Membrane lipid species of the canine cancer cell line C2 measured in negative ion mode

C2 is a canine tumour cell line from a panel assembled for veterinary and comparative oncology research. Untreated cells were washed, pelleted and their lipids extracted for untargeted reversed-phase LC-MS in negative ion mode, as part of a survey of how lipid composition relates to ferroptosis sensitivity.

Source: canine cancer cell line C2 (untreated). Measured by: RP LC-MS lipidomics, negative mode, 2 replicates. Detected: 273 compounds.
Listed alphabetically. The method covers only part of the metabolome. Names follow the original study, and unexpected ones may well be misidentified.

| Compound | Found in |
| --- | --- |
| CL 16:0_16:1_16:1_18:1 (tentative) | 1/2 |
| CL 16:0_16:1_16:1_22:6 (tentative) | 2/2 |
| CL 16:0_16:1_18:1_18:1 | 2/2 |
| CL 16:1_16:1_16:1_18:1 (tentative) | 2/2 |
| CL 16:1_16:1_18:1_18:1 | 2/2 |
| CL 16:1_16:1_18:1_18:2 | 2/2 |
| CL 16:1_16:1_18:1_20:4 (tentative) | 2/2 |
| CL 16:1_16:1_18:1_22:4 (tentative) | 2/2 |
| CL 16:1_18:1_18:1_18:1 | 2/2 |
| CL 16:1_18:1_18:1_18:2 | 2/2 |
| CL 16:1_18:1_18:2_18:2 | 2/2 |
| CL 16:1_18:1_18:2_20:4 | 2/2 |
| CL 18:1_18:1_18:1_18:1 | 2/2 |
| CL 18:1_18:1_18:1_18:2 | 2/2 |
| CL 18:1_18:1_18:2_18:2 | 2/2 |
| CL 18:1_18:2_18:2_18:2 | 2/2 |
| LPC 16:0 | 2/2 |
| LPC 16:1 | 2/2 |
| LPC 18:0 | 2/2 |
| LPC 18:1 | 2/2 |
| LPE 16:0 | 2/2 |
| LPE 16:1 | 2/2 |
| LPE 18:0 | 2/2 |
| LPE 18:1 | 2/2 |
| LPE 20:2 | 2/2 |
| LPE 20:4 | 2/2 |
| LPE 22:4 | 2/2 |
| LPE 22:5 | 2/2 |
| LPE O-18:1 | 2/2 |
| LPE P-16:0 | 2/2 |
| LPE P-20:0 | 2/2 |
| LPG 18:1 | 2/2 |
| LPG 22:6 | 2/2 |
| LPI 18:0 | 2/2 |
| LPI 18:1 | 2/2 |
| Palmitic acid | 2/2 |
| PC 14:0_15:0 | 2/2 |
| PC 14:0_16:0 | 2/2 |
| PC 14:0_16:1 | 2/2 |
| PC 14:1_20:4 | 2/2 |
| PC 15:0_16:0 | 2/2 |
| PC 15:0_16:1 | 2/2 |
| PC 15:1_16:1 | 2/2 |
| PC 15:1_18:2 | 2/2 |
| PC 16:0_16:0 | 2/2 |
| PC 16:0_16:1 | 2/2 |
| PC 16:0_17:1 | 2/2 |
| PC 16:0_18:0 | 2/2 |
| PC 16:0_18:1 | 2/2 |
| PC 16:0_18:3 | 2/2 |
| PC 16:0_20:0 | 2/2 |
| PC 16:0_20:3 | 2/2 |
| PC 16:0_20:4 | 2/2 |
| PC 16:0_20:5 | 2/2 |
| PC 16:0_22:1 | 2/2 |
| PC 16:0_22:6 | 2/2 |
| PC 16:0_24:0 | 2/2 |
| PC 16:0_24:1 | 2/2 |
| PC 16:0_26:0 | 2/2 |
| PC 16:1_16:1 | 2/2 |
| PC 16:1_17:1 | 2/2 |
| PC 16:1_18:1 | 2/2 |
| PC 16:1_18:2 | 2/2 |
| PC 16:1_18:3 | 2/2 |
| PC 16:1_20:4 | 2/2 |
| PC 16:1_22:6 | 2/2 |
| PC 17:0_18:0 | 2/2 |
| PC 17:1_18:1 | 2/2 |
| PC 17:1_20:2 | 2/2 |
| PC 17:1_20:4 | 2/2 |
| PC 18:0_18:1 | 2/2 |
| PC 18:0_18:3 | 2/2 |
| PC 18:0_18:4 | 2/2 |
| PC 18:0_20:4 | 2/2 |
| PC 18:0_20:5 | 2/2 |
| PC 18:0_22:3 | 2/2 |
| PC 18:0_22:4 | 2/2 |
| PC 18:0_22:5 | 2/2 |
| PC 18:0_22:6 | 2/2 |
| PC 18:0_24:4 | 1/2 |
| PC 18:1_18:1 | 2/2 |
| PC 18:1_18:2 | 2/2 |
| PC 18:1_19:0 | 2/2 |
| PC 18:1_19:1 | 2/2 |
| PC 18:1_20:1 | 2/2 |
| PC 18:1_20:2 | 2/2 |
| PC 18:1_20:4 | 2/2 |
| PC 18:1_20:5 | 2/2 |
| PC 18:1_22:1 | 2/2 |
| PC 18:1_22:2 | 2/2 |
| PC 18:1_22:4 | 2/2 |
| PC 18:1_22:5 | 2/2 |
| PC 18:1_22:6 | 2/2 |
| PC 18:1_24:0 | 2/2 |
| PC 18:1_24:1 | 2/2 |
| PC 18:1_24:2 | 2/2 |
| PC 19:0_20:2 | 2/2 |
| PC 20:1_20:3 | 2/2 |
| PC 20:3_20:4 | 2/2 |
| PC 20:4_20:4 | 2/2 |
| PC O-16:0/14:0 | 2/2 |
| PC O-16:0/16:0 | 2/2 |
| PC O-16:0/16:1 | 2/2 |
| PC O-16:0/20:4 | 2/2 |
| PC O-16:0/22:1 | 2/2 |
| PC O-16:1/18:1 | 2/2 |
| PC O-18:0/16:0 | 2/2 |
| PC O-18:0/18:1 | 2/2 |
| PC O-18:0/20:4 | 2/2 |
| PC O-18:0/22:1 | 2/2 |
| PC O-18:0/22:4 | 2/2 |
| PC O-18:1/16:0 | 2/2 |
| PC O-18:1/16:1 | 2/2 |
| PC O-18:1/20:4 | 2/2 |
| PC P-16:0/20:4 | 2/2 |
| PC P-16:1/18:1 | 2/2 |
| PC P-16:1/20:4 | 2/2 |
| PC P-16:1/22:4 | 2/2 |
| PC P-18:1/20:4 | 2/2 |
| PE 14:0_16:1 | 2/2 |
| PE 14:0_20:4 | 1/2 |
| PE 16:0/16:0 | 2/2 |
| PE 16:0_16:1 | 2/2 |
| PE 16:0_17:1 | 2/2 |
| PE 16:0_18:0 | 2/2 |
| PE 16:0_18:1 | 2/2 |
| PE 16:0_18:3 | 2/2 |
| PE 16:0_20:3 | 2/2 |
| PE 16:0_20:4 | 2/2 |
| PE 16:0_20:5 | 2/2 |
| PE 16:1_16:1 | 2/2 |
| PE 16:1_17:1 | 2/2 |
| PE 16:1_18:1 | 2/2 |
| PE 16:1_18:2 | 2/2 |
| PE 16:1_20:3 | 2/2 |
| PE 17:0_18:0 | 2/2 |
| PE 17:0_20:3 | 2/2 |
| PE 17:0_20:4 | 2/2 |
| PE 17:1_18:1 | 2/2 |
| PE 18:0_18:1 | 2/2 |
| PE 18:0_18:2 | 2/2 |
| PE 18:0_20:1 | 2/2 |
| PE 18:0_20:2 | 2/2 |
| PE 18:0_20:4 | 2/2 |
| PE 18:0_20:5 | 2/2 |
| PE 18:0_22:4 | 2/2 |
| PE 18:0_22:5 | 2/2 |
| PE 18:0_22:6 | 2/2 |
| PE 18:0_24:4 | 2/2 |
| PE 18:1/18:1 | 2/2 |
| PE 18:1_18:2 | 2/2 |
| PE 18:1_19:0 | 2/2 |
| PE 18:1_20:1 | 2/2 |
| PE 18:1_20:2 | 2/2 |
| PE 18:1_20:4 | 2/2 |
| PE 18:1_22:0 | 2/2 |
| PE 18:1_22:1 | 2/2 |
| PE 18:1_22:6 | 2/2 |
| PE 18:1_24:0 | 2/2 |
| PE 18:1_24:1 | 2/2 |
| PE 18:2_24:0 | 2/2 |
| PE 18:2_24:1 | 2/2 |
| PE 19:0_20:2 | 2/2 |
| PE 20:0_20:4 | 2/2 |
| PE 20:2_22:2 | 1/2 |
| PE 20:3_24:0 | 2/2 |
| PE 20:4_22:0 | 2/2 |
| PE 20:4_24:0 | 2/2 |
| PE 20:4_24:1 | 2/2 |
| PE O-16:0/16:0 | 2/2 |
| PE O-16:0/18:1 | 2/2 |
| PE O-16:0/20:2 | 2/2 |
| PE O-16:1/16:0 | 2/2 |
| PE O-16:1/16:1 | 2/2 |
| PE O-16:1/18:1 | 2/2 |
| PE O-18:0/16:0 | 2/2 |
| PE O-18:0/20:2 | 2/2 |
| PE O-18:0/20:3 | 2/2 |
| PE O-18:0/22:2 | 2/2 |
| PE O-18:1/16:0 | 2/2 |
| PE O-18:1/18:1 | 2/2 |
| PE O-18:1/20:1 | 2/2 |
| PE O-18:1/20:2 | 2/2 |
| PE O-18:1/22:1 | 2/2 |
| PE O-18:1/22:2 | 2/2 |
| PE O-18:1/22:4 | 2/2 |
| PE O-20:1/16:0 | 2/2 |
| PE O-20:1/22:4 | 2/2 |
| PE O-22:1/20:4 | 2/2 |
| PE P-16:0/17:1 | 2/2 |
| PE P-16:0/18:3 | 2/2 |
| PE P-16:0/20:4 | 2/2 |
| PE P-16:0/20:5 | 2/2 |
| PE P-16:0/22:4 | 2/2 |
| PE P-16:1/20:4 | 2/2 |
| PE P-18:0/17:0 | 2/2 |
| PE P-18:0/17:1 | 2/2 |
| PE P-18:0/19:1 | 2/2 |
| PE P-18:0/20:4 | 2/2 |
| PE P-18:0/20:5 | 2/2 |
| PE P-18:0/22:5 | 2/2 |
| PE P-18:1/16:1 | 2/2 |
| PE P-18:1/18:1 | 2/2 |
| PE P-18:1/18:2 | 2/2 |
| PE P-18:1/20:2 | 2/2 |
| PE P-18:1/20:4 | 2/2 |
| PE P-18:1/20:5 | 2/2 |
| PE P-18:1/22:2 | 2/2 |
| PE P-18:1/22:4 | 2/2 |
| PE P-18:1/22:5 | 2/2 |
| PE P-18:1/22:6 | 2/2 |
| PE P-20:0/20:4 | 2/2 |
| PE P-20:0/22:6 | 2/2 |
| PE P-20:1/22:1 | 2/2 |
| PE P-20:1/22:2 | 2/2 |
| PE P-22:1/20:4 | 2/2 |
| PG 14:0_18:1 | 2/2 |
| PG 15:0_18:1 | 2/2 |
| PG 16:0_18:1 | 2/2 |
| PG 16:0_20:4 | 1/2 |
| PG 17:0_18:1 | 2/2 |
| PG 22:6_22:6 | 2/2 |
| PI 16:0_18:1 | 2/2 |
| PI 16:0_22:6 | 2/2 |
| PI 16:0_24:4 | 2/2 |
| PI 16:1_18:1 | 2/2 |
| PI 16:1_20:4 | 2/2 |
| PI 17:0_18:0 | 2/2 |
| PI 17:0_20:4 | 2/2 |
| PI 17:1_20:4 | 2/2 |
| PI 18:0_18:1 | 2/2 |
| PI 18:0_18:2 | 2/2 |
| PI 18:0_20:4 | 2/2 |
| PI 18:0_22:3 | 2/2 |
| PI 18:0_22:4 | 2/2 |
| PI 18:0_22:6 | 2/2 |
| PI 18:1_18:1 | 2/2 |
| PI 18:1_20:2 | 2/2 |
| PI 18:1_22:5 | 2/2 |
| PI 18:1_22:6 | 2/2 |
| PS 16:0_18:0 | 2/2 |
| PS 16:0_20:3 | 2/2 |
| PS 16:1_18:1 | 2/2 |
| PS 16:1_19:1 | 2/2 |
| PS 17:1_18:0 | 2/2 |
| PS 18:0_18:1 | 2/2 |
| PS 18:0_20:1 | 2/2 |
| PS 18:0_20:2 | 2/2 |
| PS 18:0_20:3 | 2/2 |
| PS 18:0_22:4 | 2/2 |
| PS 18:0_24:6 | 2/2 |
| PS 18:1_18:1 | 2/2 |
| PS 18:1_18:2 | 2/2 |
| PS 18:1_18:4 | 2/2 |
| PS 18:1_19:1 | 2/2 |
| PS 18:1_20:4 | 2/2 |
| PS 18:1_22:0 | 2/2 |
| PS 18:1_22:1 | 2/2 |
| PS 18:1_24:1 | 2/2 |
| PS 18:2_20:3 | 2/2 |
| PS 19:1_20:4 (tentative) | 2/2 |
| PS 20:1_20:2 | 2/2 |
| PS 20:3_20:3 | 2/2 |
| PS 20:3_20:4 | 2/2 |
| PS 20:3_22:6 | 2/2 |
| PS 20:4_24:1 | 2/2 |
| PS O-18:1_16:1 | 2/2 |
| PS O-18:1_18:1 | 2/2 |
| PS O-18:1_20:4 | 2/2 |
| PS P-18:1_16:1 | 2/2 |
| PS P-18:1_18:1 | 2/2 |
| PS P-18:1_20:4 | 2/2 |
| Stearic acid | 2/2 |

Free palmitic and stearic acid were recorded, and 20:4 and 22:6 chains occur in many phospholipids. The list also includes cardiolipins and numerous ether-linked PE and PC species.